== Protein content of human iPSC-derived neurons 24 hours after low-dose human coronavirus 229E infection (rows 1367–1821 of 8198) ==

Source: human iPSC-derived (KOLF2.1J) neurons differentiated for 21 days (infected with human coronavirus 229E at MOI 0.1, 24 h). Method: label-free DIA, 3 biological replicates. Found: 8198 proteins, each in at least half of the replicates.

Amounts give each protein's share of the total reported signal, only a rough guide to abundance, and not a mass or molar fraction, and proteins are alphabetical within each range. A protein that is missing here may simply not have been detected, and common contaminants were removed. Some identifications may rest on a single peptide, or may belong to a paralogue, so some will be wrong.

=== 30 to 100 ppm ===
Lysophosphatidylserine lipase ABHD12 (ABHD12); Phosphatidylserine lipase ABHD16A (ABHD16A); Abl interactor 2 (ABI2/ABI1); Active breakpoint cluster region-related protein (ABR); Acyl-coenzyme A thioesterase 1 (ACOT1/ACOT2); Acyl-coenzyme A thioesterase 13 (ACOT13); Lysosomal acid phosphatase (ACP2); Actin-like protein 6A (ACTL6A); Actin-like protein 6B (ACTL6B); Alpha-actinin-1 (ACTN1); Actin-related protein 10 (ACTR10); Acylphosphatase-1 (ACYP1); Acylphosphatase-2 (ACYP2).
Disintegrin and metalloproteinase domain-containing protein 11 (ADAM11); Double-stranded RNA-specific adenosine deaminase (ADAR); Gamma-adducin (ADD3); Adhesion G-protein coupled receptor G1 (ADGRG1); 2-aminoethanethiol dioxygenase (ADO); Proteasomal ubiquitin receptor ADRM1 (ADRM1); Actin filament-associated protein 1 (AFAP1); Afadin (AFDN); Arf-GAP with GTPase, ANK repeat and PH domain-containing protein 3 (AGAP3); Alkyldihydroxyacetonephosphate synthase, peroxisomal (AGPS); Axin interactor, dorsalization-associated protein (AIDA); Aminoacyl tRNA synthase complex-interacting multifunctional protein 1 (AIMP1); Delta-1-pyrroline-5-carboxylate synthase (ALDH18A1).
Aldehyde dehydrogenase X, mitochondrial (ALDH1B1); Aldehyde dehydrogenase family 3 member A2 (ALDH3A2); Methylmalonate-semialdehyde/malonate-semialdehyde dehydrogenase [acylating], mitochondrial (ALDH6A1); 4-trimethylaminobutyraldehyde dehydrogenase (ALDH9A1); Amphiphysin (AMPH); Annexin A6 (ANXA6); AP-3 complex subunit sigma-1 (AP3S1); Amyloid beta precursor like protein 2 (APLP2); MICOS complex subunit MIC26 (APOO); Amyloid-beta precursor protein (APP); Arginase-2, mitochondrial (ARG2); Rho GTPase-activating protein 22 (ARHGAP22); Rho guanine nucleotide exchange factor 7 (ARHGEF7).
ADP-ribosylation factor-like protein 1 (ARL1); Armadillo repeat-containing X-linked protein 3 (ARMCX3); Actin-related protein 2/3 complex subunit 5-like protein (ARPC5L); cAMP-regulated phosphoprotein 19 (ARPP19); Beta-arrestin-1 (ARRB1); Argininosuccinate synthase (ASS1); Sodium/potassium-transporting ATPase subunit beta-2 (ATP1B2); ATP synthase F(0) complex subunit k, mitochondrial (ATP5MK); Ataxin-2-like protein (ATXN2L); Large proline-rich protein BAG6 (BAG6); Breakpoint cluster region protein (BCR); Bisphosphoglycerate mutase (BPGM); Serine hydrolase BPHL (BPHL).
3'(2'),5'-bisphosphate nucleotidase 1 (BPNT1); Serine/threonine-protein kinase B-raf (BRAF); Mitotic checkpoint protein BUB3 (BUB3); Protein BUD31 homolog (BUD31); UPF0696 protein C11orf68 (C11orf68); Complement C3 (C3); UPF0598 protein C8orf82 (C8orf82); Voltage-dependent calcium channel subunit alpha-2/delta-1 (CACNA2D1); Voltage-dependent L-type calcium channel subunit beta-1 (CACNB1/CACNB4); Multifunctional protein CAD (CAD); Cell adhesion molecule 1 (CADM1); Cell adhesion molecule 2 (CADM2); Cell adhesion molecule 4 (CADM4).
Cytosolic arginine sensor for mTORC1 subunit 2 (CASTOR2); Chromobox protein homolog 1 (CBX1); Coiled-coil domain-containing protein 124 (CCDC124); CD276 antigen (CD276); Hsp90 co-chaperone Cdc37 (CDC37); Serine/threonine-protein kinase MRCK beta (CDC42BPB); Phosphatidate cytidylyltransferase 2 (CDS2); CUGBP Elav-like family member 1 (CELF1); Cilia- and flagella-associated protein 20 (CFAP20); Chromodomain-helicase-DNA-binding protein 4 (CHD4); Charged multivesicular body protein 2a (CHMP2A); Charged multivesicular body protein 4c (CHMP4C/CHMP4B); Cysteine and histidine-rich domain-containing protein 1 (CHORDC1).
Probable cytosolic iron-sulfur protein assembly protein CIAO1 (CIAO1); Putative lipid scramblase CLPTM1 (CLPTM1); CCHC-type zinc finger nucleic acid binding protein (CNBP); Protein cornichon homolog 4 (CNIH4); Contactin-2 (CNTN2); COP9 signalosome complex subunit 7b (COPS7B); Coronin-2A (CORO2A); Cytochrome c oxidase subunit 7C, mitochondrial (COX7C); Cleavage and polyadenylation specificity factor subunit 6 (CPSF6); Cleavage and polyadenylation specificity factor subunit 7 (CPSF7); Crk-like protein (CRKL); Casein kinase I isoform delta (CSNK1D/CSNK1E); C-terminal-binding protein 2 (CTBP2).
Beta-catenin-like protein 1 (CTNNBL1); CTP synthase 2 (CTPS2); Cullin-4B (CUL4B); Cullin-5 (CUL5); Cytochrome b5 type B (CYB5B); Disheveled-associated activator of morphogenesis 1 (DAAM1); DDB1- and CUL4-associated factor 7 (DCAF7); Dynactin subunit 2 (DCTN2); Dynactin subunit 6 (DCTN6); ATP-dependent RNA helicase DDX19A (DDX19A/DDX19B); ATP-dependent RNA helicase DDX39A (DDX39A); Protein DEK (DEK); Dehydrogenase/reductase SDR family member 7 (DHRS7).
ATP-dependent RNA helicase DHX30 (DHX30); Disco-interacting protein 2 homolog B (DIP2B); Disco-interacting protein 2 homolog C (DIP2C); GTP-binding protein Di-Ras2 (DIRAS2); H/ACA ribonucleoprotein complex subunit DKC1 (DKC1); Disks large homolog 4 (DLG4); DmX-like protein 2 (DMXL2); DnaJ homolog subfamily A member 3, mitochondrial (DNAJA3); DnaJ homolog subfamily B member 1 (DNAJB1); DnaJ homolog subfamily B member 6 (DNAJB6/DNAJB7/DNAJB3); DnaJ homolog subfamily C member 11 (DNAJC11); Auxilin (DNAJC6); Dolichyldiphosphatase 1 (DOLPP1).
Dolichol-phosphate mannosyltransferase subunit 1 (DPM1); Cytoplasmic dynein 1 intermediate chain 1 (DYNC1I1); Dynein light chain Tctex-type 1 (DYNLT1); Enoyl-CoA delta isomerase 1, mitochondrial (ECI1); Proteasome adapter and scaffold protein ECM29 (ECPAS); Enhancer of mRNA-decapping protein 4 (EDC4); Eukaryotic translation elongation factor 1 epsilon-1 (EEF1E1); Translation initiation factor eIF2B subunit alpha (EIF2B1); Translation initiation factor eIF2B subunit epsilon (EIF2B5); Eukaryotic translation initiation factor 3 subunit I (EIF3I); Eukaryotic translation initiation factor 3 subunit J (EIF3J); Eukaryotic translation initiation factor 3 subunit K (EIF3K); Eukaryotic translation initiation factor 3 subunit L (EIF3L).
Eukaryotic translation initiation factor 3 subunit M (EIF3M); Eukaryotic translation initiation factor 6 (EIF6); ER membrane protein complex subunit 1 (EMC1); Epoxide hydrolase 1 (EPHX1); EPM2A-interacting protein 1 (EPM2AIP1); Extended synaptotagmin-1 (ESYT1); Exocyst complex component 2 (EXOC2); Exocyst complex component 3 (EXOC3); Protein FAM162A (FAM162A); Protein FAM171A2 (FAM171A2); FERM, ARHGEF and pleckstrin domain-containing protein 1 (FARP1); F-box/LRR-repeat protein 20 (FBXL20/FBXL2); Flap endonuclease 1 (FEN1).
FYVE, RhoGEF and PH domain-containing protein 4 (FGD4); Peptidyl-prolyl cis-trans isomerase FKBP1A (FKBP1A); Peptidyl-prolyl cis-trans isomerase FKBP2 (FKBP2); Flotillin-1 (FLOT1); Flotillin-2 (FLOT2); Formin-like protein 2 (FMNL2); Far upstream element-binding protein 1 (FUBP1); Ras GTPase-activating protein-binding protein 1 (G3BP1); Guanidinoacetate N-methyltransferase (GAMT); Glutamine amidotransferase-like class 1 domain-containing protein 1 (GATD1); Stalled ribosome sensor GCN1 (GCN1); Golgi to ER traffic protein 4 homolog (GET4); GDP-L-fucose synthase (GFUS).
Gamma-glutamylcyclotransferase (GGCT); Growth hormone-inducible transmembrane protein (GHITM); Beta-galactosidase (GLB1); Golgi apparatus protein 1 (GLG1); N-acetylglucosamine-6-sulfatase (GNS); GPI-anchor transamidase component GPAA1 (GPAA1); G protein-regulated inducer of neurite outgrowth 1 (GPRIN1); GRIP1-associated protein 1 (GRIPAP1); G protein-coupled receptor kinase 3 (GRK3/GRK2); Gasdermin-E (GSDME); GTP-binding protein 1 (GTPBP1); Guanylate kinase (GUK1); Protein deacetylase HDAC6 (HDAC6).
Vigilin (HDLBP); Probable E3 ubiquitin-protein ligase HECTD4 (HECTD4); Hepatocyte growth factor-regulated tyrosine kinase substrate (HGS); 3-hydroxyisobutyryl-CoA hydrolase, mitochondrial (HIBCH); Adenosine 5'-monophosphoramidase HINT3 (HINT3); High mobility group protein HMGI-C (HMGA2); High mobility group protein B2 (HMGB2); Heat shock 70 kDa protein 4L (HSPA4L); Isopentenyl-diphosphate Delta-isomerase 1 (IDI1); Intraflagellar transport protein 27 homolog (IFT27); Immunoglobulin superfamily member 3 (IGSF3); 2-hydroxyacyl-CoA lyase 2 (ILVBL); Inositol polyphosphate-4-phosphatase type I A (INPP4A).
Immunoglobulin superfamily containing leucine-rich repeat protein 2 (ISLR2); IST1 homolog (IST1); T-cell immunomodulatory protein (ITFG1); Isovaleryl-CoA dehydrogenase, mitochondrial (IVD); Katanin p60 ATPase-containing subunit A-like 1 (KATNAL1); BTB/POZ domain-containing protein KCTD16 (KCTD16/KCTD12); Kinesin-like protein KIF21B (KIF21B); Kinesin-like protein KIF3A (KIF3A); Kinesin light chain 2 (KLC2); Kinectin (KTN1); Kynurenine--oxoglutarate transaminase 3 (KYAT3); Cytosol aminopeptidase (LAP3); Galectin-3-binding protein (LGALS3BP).
Protein lin-7 homolog C (LIN7C); Prolow-density lipoprotein receptor-related protein 1 (LRP1); Leucine-rich repeat-containing protein 4B (LRRC4B); U6 snRNA-associated Sm-like protein LSm6 (LSM6); Leukotriene A-4 hydrolase (LTA4H); Putative RNA-binding protein Luc7-like 1 (LUC7L); Luc7-like protein 3 (LUC7L3); Matrix protein 1 (M) from Influenza A virus; Microtubule-actin cross-linking factor 1, isoforms 1/2/3/4/5 (MACF1); ADP-ribose glycohydrolase MACROD1 (MACROD1); Melanoma-associated antigen D2 (MAGED2); m-AAA protease-interacting protein 1, mitochondrial (MAIP1); Alpha-mannosidase 2C1 (MAN2C1).
Serine/threonine-protein kinase MARK1 (MARK1); MAP/microtubule affinity-regulating kinase 3 (MARK3); S-adenosylmethionine synthase isoform type-2 (MAT2A); NADP-dependent malic enzyme (ME1); Mitofusin-2 (MFN2); [F-actin]-monooxygenase MICAL1 (MICAL1); Ubiquitin carboxyl-terminal hydrolase MINDY-3 (MINDY3); Malectin (MLEC); Methylmalonyl-CoA mutase, mitochondrial (MMUT); Mannosyl-oligosaccharide glucosidase (MOGS); Mitochondrial pyruvate carrier 2 (MPC2); 3-mercaptopyruvate sulfurtransferase (MPST); Large ribosomal subunit protein bL17m (MRPL17).
Large ribosomal subunit protein mL62 (MRPL58); Small ribosomal subunit protein uS11m (MRPS11); RNA-binding protein Musashi homolog 2 (MSI2); Methylsterol monooxygenase 1 (MSMO1); Cytochrome c oxidase subunit 1 (MT-CO1); NADH-ubiquinone oxidoreductase chain 1 (MT-ND1); Monofunctional C1-tetrahydrofolate synthase, mitochondrial (MTHFD1L); Myeloid-derived growth factor (MYDGF); Myosin light polypeptide 6 (MYL6); NEDD8-activating enzyme E1 regulatory subunit (NAE1); Neuron navigator 1 (NAV1); ATP-dependent (S)-NAD(P)H-hydrate dehydratase (NAXD); Neurobeachin (NBEA).
Neurocalcin-delta (NCALD); Nuclear cap-binding protein subunit 1 (NCBP1); BOS complex subunit NCLN (NCLN); Nuclear receptor coactivator 5 (NCOA5); Protein NDRG3 (NDRG3); NADH dehydrogenase [ubiquinone] 1 alpha subcomplex subunit 10, mitochondrial (NDUFA10); NADH dehydrogenase [ubiquinone] 1 alpha subcomplex subunit 12 (NDUFA12); NADH dehydrogenase [ubiquinone] 1 alpha subcomplex subunit 2 (NDUFA2); NADH dehydrogenase [ubiquinone] 1 alpha subcomplex subunit 8 (NDUFA8); NADH dehydrogenase [ubiquinone] 1 alpha subcomplex assembly factor 3 (NDUFAF3); NADH dehydrogenase [ubiquinone] 1 beta subcomplex subunit 3 (NDUFB3); NADH dehydrogenase [ubiquinone] 1 beta subcomplex subunit 9 (NDUFB9); Nectin-1 (NECTIN1).
NIF3-like protein 1 (NIF3L1); Neuroligin-2 (NLGN2); BOS complex subunit NOMO3 (NOMO3/NOMO2/NOMO1); Nucleolar protein 56 (NOP56); RNA-binding protein Nova-2 (NOVA2); Nuclear protein localization protein 4 homolog (NPLOC4); Nuclear receptor-binding protein (NRBP1); Neuropilin-1 (NRP1); Neurotrimin (NTM); Cytosolic Fe-S cluster assembly factor NUBP2 (NUBP2); Nuclear ubiquitous casein and cyclin-dependent kinase substrate 1 (NUCKS1); NudC domain-containing protein 3 (NUDCD3); Tudor-interacting repair regulator protein (NUDT16L1).
ADP-sugar pyrophosphatase (NUDT5); Numb-like protein (NUMBL); Nuclear pore membrane glycoprotein 210 (NUP210); Nucleoredoxin (NXN); UDP-N-acetylglucosamine--peptide N-acetylglucosaminyltransferase 110 kDa subunit (OGT); One cut domain family member 2 (ONECUT2/ONECUT3/ONECUT1); Oxysterol-binding protein 1 (OSBP); Oligosaccharyltransferase complex subunit OSTC (OSTC); Protein kinase C and casein kinase substrate in neurons protein 2 (PACSIN2); Serine/threonine-protein kinase PAK 3 (PAK3); Poly(rC)-binding protein 4 (PCBP4); Propionyl-CoA carboxylase beta chain, mitochondrial (PCCB); Ethanolamine-phosphate cytidylyltransferase (PCYT2).
Programmed cell death protein 6 (PDCD6); Pyridoxal kinase (PDXK); Serine/threonine-protein phosphatase PGAM5, mitochondrial (PGAM5); Phosphoglucomutase-1 (PGM1); PHD finger protein 24 (PHF24); Phosphatidylinositol transfer protein alpha isoform (PITPNA); Serine/threonine-protein kinase N1 (PKN1); Phospholipase A-2-activating protein (PLAA); 1-phosphatidylinositol 4,5-bisphosphate phosphodiesterase beta-1 (PLCB1); 1-phosphatidylinositol 4,5-bisphosphate phosphodiesterase eta-1 (PLCH1); Plectin (PLEC); Pyridoxal phosphate homeostasis protein (PLPBP); Mitochondrial-processing peptidase subunit alpha (PMPCA).
Phosphomevalonate kinase (PMVK); Pyridoxine-5'-phosphate oxidase (PNPO); Polymerase delta-interacting protein 2 (POLDIP2); Phosphopantothenate--cysteine ligase (PPCS); Peptidyl-prolyl cis-trans isomerase D (PPID); Peptidyl-prolyl cis-trans isomerase H (PPIH); Peptidyl-prolyl cis-trans isomerase-like 3 (PPIL3); Protein phosphatase 1B (PPM1B); Protein phosphatase 1G (PPM1G); Protoporphyrinogen oxidase (PPOX); Serine/threonine-protein phosphatase PP1-gamma catalytic subunit (PPP1CC); Serine/threonine-protein phosphatase 2A 56 kDa regulatory subunit gamma isoform (PPP2R5C); Protein kinase C alpha type (PRKCA).
Protein kinase C beta type (PRKCB); Protein kinase C iota type (PRKCI); Pre-mRNA-splicing factor 38A (PRPF38A); 26S proteasome non-ATPase regulatory subunit 5 (PSMD5); Proteasome activator complex subunit 3 (PSME3); Prostaglandin E synthase 2 (PTGES2); Prostaglandin reductase 1 (PTGR1); Parathymosin (PTMS); Protein tyrosine phosphatase type IVA 2 (PTP4A2); Tyrosine-protein phosphatase non-receptor type 11 (PTPN11); Pituitary tumor-transforming gene 1 protein-interacting protein (PTTG1IP); Pyrroline-5-carboxylate reductase 1, mitochondrial (PYCR1); Ras-related protein Rab-12 (RAB12).
Ras-related protein Rab-23 (RAB23); Ras-related protein Rab-39B (RAB39B); Rab3 GTPase-activating protein catalytic subunit (RAB3GAP1); Rab3 GTPase-activating protein non-catalytic subunit (RAB3GAP2); Ras-related protein Rab-5B (RAB5B); Ras-related protein Rab-9A (RAB9A/RAB9B); Geranylgeranyl transferase type-2 subunit alpha (RABGGTA); Guanine nucleotide exchange factor MSS4 (RABIF); Rab-like protein 6 (RABL6); UV excision repair protein RAD23 homolog A (RAD23A/RAD23B); Ran-binding protein 6 (RANBP6); Ras-associated and pleckstrin homology domains-containing protein 1 (RAPH1); Serine hydrolase RBBP9 (RBBP9).
RNA binding protein fox-1 homolog 2 (RBFOX2); RNA-binding protein 14 (RBM14); RNA-binding protein 25 (RBM25); Regulator of chromosome condensation (RCC1); Reticulocalbin-2 (RCN2); Radixin (RDX); Receptor expression-enhancing protein 2 (REEP2); Protein RER1 (RER1); Reticulophagy regulator 3 (RETREG3); Rhomboid domain-containing protein 2 (RHBDD2); Rho-related GTP-binding protein RhoC (RHOC); Mitochondrial Rho GTPase 1 (RHOT1); Chaperone Ric-8B (RIC8B/RIC8A).
mRNA cap guanine-N(7) methyltransferase (RNMT); Roundabout homolog 1 (ROBO1); Protein rogdi homolog (ROGDI); Small ribosomal subunit protein uS19 (RPS15); Ras-related protein R-Ras2 (RRAS2); Ras suppressor protein 1 (RSU1); RNA transcription, translation and transport factor protein (RTRAF); RUN domain-containing protein 3A (RUNDC3A); SUMO-activating enzyme subunit 1 (SAE1); Spliceosome associated factor 3, U4/U6 recycling protein (SART3); SR-related and CTD-associated factor 8 (SCAF8); Secretory carrier-associated membrane protein 1 (SCAMP1); Lysosome membrane protein 2 (SCARB2).
Stearoyl-CoA desaturase 5 (SCD5); Sec1 family domain-containing protein 1 (SCFD1); Sterol carrier protein 2 (SCP2); Protein transport protein Sec24A (SEC24A); Protein transport protein Sec24C (SEC24C); Protein transport protein Sec61 subunit alpha isoform 2 (SEC61A2/SEC61A1); Protein transport protein Sec61 subunit beta (SEC61B); Translocation protein SEC63 homolog (SEC63); Semaphorin-4D (SEMA4D); Selenide, water dikinase 1 (SEPHS1); Splicing factor 3A subunit 1 (SF3A1); Small glutamine-rich tetratricopeptide repeat-containing protein alpha (SGTA); SH3 and PX domain-containing protein 2B (SH3PXD2B).
Leucine-rich repeat protein SHOC-2 (SHOC2); NAD-dependent protein deacetylase sirtuin-2 (SIRT2); Vesicular acetylcholine transporter (SLC18A3); Neutral amino acid transporter A (SLC1A4); High affinity cationic amino acid transporter 1 (SLC7A1); SWI/SNF-related matrix-associated actin-dependent regulator of chromatin subfamily A member 2 (SMARCA2/SMARCA4); SWI/SNF-related matrix-associated actin-dependent regulator of chromatin subfamily A member 5 (SMARCA5/SMARCA1); Survival motor neuron protein (SMN1); WD40 repeat-containing protein SMU1 (SMU1); U1 small nuclear ribonucleoprotein A (SNRPA); Sorting nexin-3 (SNX3); Sorting nexin-30 (SNX30); Sorbitol dehydrogenase (SORD).
Signal peptidase complex subunit 3 (SPCS3); Cytospin-A (SPECC1L); SPRY domain-containing protein 4 (SPRYD4); SLIT-ROBO Rho GTPase-activating protein 2 (SRGAP2/SRGAP2C); Signal recognition particle subunit SRP68 (SRP68); Serrate RNA effector molecule homolog (SRRT); Serine/arginine-rich splicing factor 6 (SRSF6); Translocon-associated protein subunit alpha (SSR1); Striatin-interacting protein 1 (STRIP1); E3 ubiquitin-protein ligase CHIP (STUB1); Syntaxin-1A (STX1A); Small ubiquitin-related modifier 4 (SUMO4/SUMO2/SUMO3); FACT complex subunit SPT16 (SUPT16H).
Nesprin-1 (SYNE1); TBC1 domain family member 10B (TBC1D10B); TBC1 domain family member 24 (TBC1D24); Tubulin-specific chaperone D (TBCD); Very-long-chain enoyl-CoA reductase (TECR); Testin (TES); Alpha-globin transcription factor CP2 (TFCP2/UBP1); Transferrin receptor protein 1 (TFRC); THAP domain-containing protein 5 (THAP5); THO complex subunit 3 (THOC3); Thyroid hormone receptor-associated protein 3 (THRAP3); Mitochondrial import inner membrane translocase subunit TIM50 (TIMM50); Talin-2 (TLN2).
Delta(14)-sterol reductase TM7SF2 (TM7SF2); Transmembrane 9 superfamily member 2 (TM9SF2); Translation machinery-associated protein 7 (TMA7); Transmembrane emp24 domain-containing protein 7 (TMED7); Transmembrane protein 132A (TMEM132A); Transmembrane protein 14C (TMEM14C); Transmembrane protein 43 (TMEM43); Transmembrane protein 65 (TMEM65); Thioredoxin-related transmembrane protein 1 (TMX1); 182 kDa tankyrase-1-binding protein (TNKS1BP1); Mitochondrial import receptor subunit TOM20 homolog (TOMM20); DNA topoisomerase 1 (TOP1); Tumor protein p53-inducible protein 11 (TP53I11).
Tumor protein D52 (TPD52); Tumor protein D54 (TPD52L2); Tropomyosin alpha-1 chain (TPM1); Tripeptidyl-peptidase 2 (TPP2); Tubulin polymerization-promoting protein (TPPP); TPT1-like protein (TPT1); Transformer-2 protein homolog alpha (TRA2A); tRNA methyltransferase 10 homolog C (TRMT10C); Elongation factor Ts, mitochondrial (TSFM); Tumor susceptibility gene 101 protein (TSG101); Translin (TSN); Tubulin--tyrosine ligase-like protein 12 (TTLL12); Tubulin beta-8 chain (TUBB8).
Dolichyl-diphosphooligosaccharide--protein glycosyltransferase subunit TUSC3 (TUSC3); Terminal uridylyltransferase 4 (TUT4); NEDD8-activating enzyme E1 catalytic subunit (UBA3); Ubiquitin-associated and SH3 domain-containing protein B (UBASH3B); Ubiquitin-conjugating enzyme E2 D4 (UBE2D4/UBE2D1); (E3-independent) E2 ubiquitin-conjugating enzyme (UBE2O); Ubiquitin-conjugating enzyme E2 Q1 (UBE2Q1); Ubiquitin-conjugating enzyme E2 Z (UBE2Z); Ubiquitin-protein ligase E3A (UBE3A); E3 ubiquitin-protein ligase UBR4 (UBR4); Ubiquitin-fold modifier 1 (UFM1); Regulator of nonsense transcripts 1 (UPF1); Ubiquitin carboxyl-terminal hydrolase 10 (USP10).
Ubiquitin carboxyl-terminal hydrolase 24 (USP24); Protein VAC14 homolog (VAC14); Vesicle-associated membrane protein 2 (VAMP2); Vesicle-associated membrane protein-associated protein B/C (VAPB); Deubiquitinating protein VCPIP1 (VCPIP1); Vacuolar protein sorting-associated protein 18 homolog (VPS18); Vacuolar protein sorting-associated protein 45 (VPS45); Actin-binding protein WASF1 (WASF1); Exportin-7 (XPO7); Exportin-T (XPOT); Zinc finger CCHC domain-containing protein 3 (ZCCHC3); CAAX prenyl protease 1 homolog (ZMPSTE24); Zinc finger protein 512 (ZNF512).